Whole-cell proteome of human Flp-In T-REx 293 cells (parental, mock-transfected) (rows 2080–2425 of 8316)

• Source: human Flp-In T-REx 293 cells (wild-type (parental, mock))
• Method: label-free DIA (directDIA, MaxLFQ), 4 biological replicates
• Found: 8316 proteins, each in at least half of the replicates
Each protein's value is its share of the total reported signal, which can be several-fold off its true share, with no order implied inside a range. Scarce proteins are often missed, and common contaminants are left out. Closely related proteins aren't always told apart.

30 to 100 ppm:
AASS; ABCC4; ABHD12; ABRAXAS2; ACAD11; ACBD5; ACOT1; ACOT9; ADGRL2; ADPRS; AGO2; AGPAT2; AGPAT3.
AKR1A1; ALCAM; ALDH5A1; ALKBH5; ANAPC4; ANK3; AP3B1; AP3D1; ARID3B; ARPC1B; ARPC5; ARRB2; ASDURF.
ATAD2B; ATG9A; ATP6V1C1; ATPAF2; AURKA; BCAS2; BCAT2; BCCIP; BCKDHB; BCL7C; BICD2; BOD1L1; BPNT1.
BRD1; BTAF1; BUB1B; BZW1; C19orf47; C1orf122; CA2; CAVIN1; CBX2; CC2D1A; CCDC158; CCDC22; CCDC47.
CCDC50; CCDC86; CD46; CDC45; CDCA7L; CDK12; CDK4; CDK7; CENPU; CEP72; CFAP298; CHD1L; CIAO1.
CLASP2; CLGN; CMTR1; CNOT10; CNOT9; CNPY3; COA1; COASY; COPS3; COPS7B; COQ5; COQ6; CORO1B.
CPNE8; CRELD2; CSNK1A1; CTPS2; CTSZ; CUL1; CUX1; CWC27; CYFIP2; DAG1; DCTN2; DCTN5; DDI2.
DDX55; DHRS7B; DHX29; DHX33; DHX40; DHX57; DNAAF5; DNAJC10; DNAJC11; DPH2; DPYSL5; DTD1; DUS3L.
DYNC1I2; EHD1; EIF2D; ELL; ELP3; EMC9; ENPP4; EP400; EPB41; EPHA7; F11R; FAIM; FAM169A.
FAM20B; FARSA; FECH; FERMT2; FITM2; FN1; FNBP4; FNDC3A; FSTL1; FXR1; FYTTD1; GALM; GALNT1.
GATA6; GBA1; GCAT; GCLM; GDAP1; GET4; GGCX; GLMN; GMPR2; GNAI1; GOLGA5; GOLM2; GPATCH11.
GPD1L; GPHN; GPX4; GPX8; GRPEL2; GRSF1; GSN; GSTM3; GTPBP10; GTSE1; GYS1; H3C1/H3-3A/H3C15; HARS2.
HBS1L; HIBADH; HIBCH; HLTF; HOXB6; HSDL2; IDH3B; ILVBL; IMPDH1; INA; INTS11; IPO11; IPO9.
ITGA2; JAM3; KAT8; KIF20A; KLHL15; LAMTOR3; LARP7; LARS2; LCLAT1; LLGL1; LRRC57; LRRFIP1; LRWD1.
LTN1; LYSMD3; MAIP1; MARCHF5; MARS2; MEAF6; MED12; MED16; METTL1; MFN2; MICALL1; MICU1; MKRN2.
MPG; MPP1; MPRIP; MRPL15; MRPL35; MRPL49; MRPS21; MRPS31; MRPS35; MSI2; MTCH1; MTOR; MYCBP.
NAA25; NAE1; NCAPG; NDUFA7; NDUFS4; NDUFV1; NELFB; NFIB; NFIC; NHERF2; NIBAN2; NLE1; NOP14.
NOP16; NSD3; NT5DC3; NUCB1; NUP37; OS9; OSBPL8; OSBPL9; PAFAH1B3; PAPSS2; PARD3; PDCD2; PDCD2L.
PDK1; PDLIM7; PEX14; PI4KA; PIGS; PKN1; PLBD2; PLXNB2; PM20D2; PML; PNISR; POLR1F; PPA2.
PPIG; PPP6R3; PRKAR2A; PRPS1; PSMD8; PSMD9; PSPH; PTCD1; PTDSS1; QTRT1; RAB23; RAB29; RAB3GAP1.
RAB4A; RACGAP1; RAE1; RAF1; RB1; RBM33; RBPJ; RFX1; RHOT2; RMDN1; RMDN3; RPA2; RPF1.
RPL10; SARM1; SEPTIN8; SETD1A; SGSH; SH3GLB2; SIRT2; SLC25A21; SLC30A9; SLC39A14; SLC4A2; SMAD5; SMAP2.
SMC6; SMNDC1; SNAP29; SNRNP27; SORT1; SQOR; SRSF4; STIM1; SULT1A1; SYNE2; SZRD1; TACC1; TACC3.
TBCD; TENT4B; TMEM106B; TMEM205; TMF1; TNPO2; TOX3; TOX4; TP53BP1; TRABD; TRAPPC3; TRIM27; TRNT1.
TRUB1; TTC1; TTC4; TTK; TUBGCP2; TXNL4A; UBA6; UBE3A; UBE4A; UBFD1; UPF3B; USP24; UTP11.
UTP14C; VMP1; VPS29; VPS33A; VPS4A; VWA8; WASF2; WBP4; WDR11; WNK1; WRAP53; WRNIP1; XPOT.
YTHDC1; ZBTB10; ZBTB33; ZIC2; ZNF444; ZNF622; ZNF850; ZW10.